**cpr-6 Cathepsin B-like cysteine proteinase 6 in Caenorhabditis elegans [P43510]**

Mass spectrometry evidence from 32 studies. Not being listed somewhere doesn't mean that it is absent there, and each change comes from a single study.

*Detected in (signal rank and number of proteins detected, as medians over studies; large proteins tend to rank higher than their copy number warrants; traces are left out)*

* embryo; #150 of 1900 (1 study)
* whole organism; #330 of 3800 (7 studies, 54 to 1000)
* whole body; #510 of 4900 (10 studies, middle half 420 to 650)
* young adult; #550 of 5200 (2 studies, 450 to 640)
* germline; #210 of 720 (1 study)
* whole animal; #600 of 4300 (5 studies, 120 to 940)
* dauer larva; #540 of 3100 (1 study)
* whole worm; #450 of 1400 (1 study)
* intestine; #610 of 2100 (1 study)
* adult worm; #630 of 2100 (1 study)
* larva; #870 of 3300 (1 study)
* L4 larva; #1200 of 3800 (2 studies, 800 to 1500)
* gonad; #1000 of 2500 (1 study)

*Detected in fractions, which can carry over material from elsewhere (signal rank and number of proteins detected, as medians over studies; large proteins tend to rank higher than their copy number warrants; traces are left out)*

* whole-animal lysate, soluble fraction; #620 of 4000 (1 study)
* whole animal, polysomes; #570 of 2900 (1 study)
* L4 larva, mitochondria; #810 of 5900 (1 study)
* whole animal, insoluble fraction; #1100 of 3900 (1 study)

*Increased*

* adult day 10 vs adult day 1 [single whole adult Caenorhabditis elegans worms]: 3.9-fold (n=10)
* adult day 5 vs adult day 1 [single whole adult Caenorhabditis elegans worms]: 5-fold (n=11)
* added Sip1 vs no added chaperone [insoluble fraction of lysate from non-synchronized hsp-17 deletion Caenorhabditis elegans heated at 37 °C]: 2.4-fold (n=4)
* day 5 vs day 1 of adulthood, wild type [whole adult C. elegans worms]: 2-fold (n=4)
* daf-2(e1370) vs wild type, both at day 15 of adulthood [whole adult C. elegans worms]: 1.5-fold (n=4)
* adult day 12 vs adult day 2, both control RNAi [whole adult Caenorhabditis elegans worms fed E. coli HT115]: 2.7-fold (n=5)

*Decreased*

* mobility class C vs mobility class A [single whole aged Caenorhabditis elegans worms]: 2-fold (n=10)
* mobility class C vs mobility class B [single whole aged Caenorhabditis elegans worms]: 1.9-fold (n=10)
* L3 larvae (exiting dauer) vs dauer larvae [whole daf-2(e1370) mutant Caenorhabditis elegans larvae]: 2.4-fold (n=3)
* ncl-1 RNAi vs control RNAi at adult day 6 [whole adult Caenorhabditis elegans worms fed E. coli HT115]: 2.3-fold (n=5)
* ncl-1 RNAi vs control RNAi at adult day 12 [whole adult Caenorhabditis elegans worms fed E. coli HT115]: 2.4-fold (n=5)
* Pseudomonas aeruginosa PA14 infection vs E. coli OP50 in npr-8 mutant worms [whole adult Caenorhabditis elegans npr-8 mutant worms]: 2.5-fold (n=5)
* D76N β2-microglobulin expression vs control strain [whole day-5 adult Caenorhabditis elegans (smg-1 background strain PD8120) grown at 25°C]: 1.6-fold (n=3)

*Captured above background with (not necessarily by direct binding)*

* UFD-3 TurboID pull-down vs no TurboID control [streptavidin pull-downs from Caenorhabditis elegans worms]: 4.4-fold (n=3)

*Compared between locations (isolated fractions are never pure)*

* gonad vs intestine, single-worm tissue [Caenorhabditis elegans]: 3.1-fold lower (n=6)
* gonad vs intestine, tissue pooled from five worms [Caenorhabditis elegans]: 2.4-fold lower (n=4)